**DCN (Decorin) in Sus scrofa**

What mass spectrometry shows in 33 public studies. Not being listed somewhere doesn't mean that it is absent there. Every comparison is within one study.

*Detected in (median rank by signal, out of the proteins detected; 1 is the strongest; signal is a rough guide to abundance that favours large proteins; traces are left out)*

breast  no. 42 of 2200 (1 study)
cartilage  no. 7 of 54 (1 study)
articular cartilage  no. 23 of 520 (1 study)
mandibular alveolar bone  no. 27 of 400 (1 study)
maxillary alveolar bone  no. 29 of 430 (1 study)
lung  no. 100 of 4200 (2 studies, 27 to 180)
longissimus dorsi muscle  no. 140 of 5100 (1 study)
fermented sausage (Sus scrofa with Lactococcus lactis)  no. 93 of 1900 (1 study)
lung  no. 140 of 2800 (2 studies, 120 to 150)
lung lower lobe  no. 180 of 3200 (1 study)
endometrium  no. 300 of 5100 (1 study)
left atrium  no. 340 of 5200 (1 study)
biceps femoris muscle  no. 140 of 910 (1 study)
skeletal muscle  no. 200 of 1800 (4 studies, 140 to 350)
lung upper lobe  no. 270 of 2900 (1 study)
right atrium  no. 380 of 5200 (1 study)
triceps brachii muscle  no. 180 of 950 (1 study)
right ventricle  no. 420 of 5000 (1 study)
pancreas  no. 550 of 6500 (2 studies, 490 to 600)
heart left ventricle  no. 350 of 2400 (2 studies, 300 to 400)
heart  no. 290 of 1400 (1 study)
skeletal muscle  no. 230 of 780 (1 study)
skeletal muscle (thigh)  no. 370 of 1700 (1 study)
skeletal muscle (upper arm)  no. 360 of 1600 (1 study)
left ventricle  no. 730 of 5000 (1 study)
heart  no. 470 of 1700 (3 studies, 120 to 680)
glomerulus  no. 460 of 1400 (1 study)
cerebrospinal fluid  no. 390 of 740 (1 study)
adenohypophysis  no. 950 of 2600 (1 study)
kidney  no. 1200 of 3300 (1 study)
artery  no. 1200 of 2100 (1 study)
granulosa cells  no. 1600 of 3100 (1 study)
liver  no. 1900 of 3700 (2 studies, 1000 to 2800)
anterior pituitary cells  no. 3600 of 6400 (1 study)

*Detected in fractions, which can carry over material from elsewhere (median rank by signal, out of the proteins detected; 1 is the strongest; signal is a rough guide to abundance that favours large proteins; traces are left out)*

small intestine, decellularized extracellular matrix  no. 5 of 320 (1 study)
stomach, extracellular matrix  no. 9 of 560 (1 study)
skin, decellularized extracellular matrix  no. 2 of 22 (1 study)
stomach, decellularized extracellular matrix  no. 17 of 310 (1 study)
breast, decellularized extracellular matrix  no. 62 of 1300 (1 study)
heart, extracellular matrix  no. 150 of 530 (1 study)
artery, decellularized extracellular matrix  no. 600 of 2400 (1 study)

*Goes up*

GHR knockout vs wild type, in adenohypophysis of 6-month-old pigs: 3-fold (n=4)

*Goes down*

6 months vs 0 months old, small-body Lijiang pigs, in longissimus dorsi muscle of small-body Lijiang pigs: 1.9-fold (n=3)

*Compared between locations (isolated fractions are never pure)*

left atrium vs left ventricle, in heart tissue biopsies of pigs: 2.5-fold higher (n=3)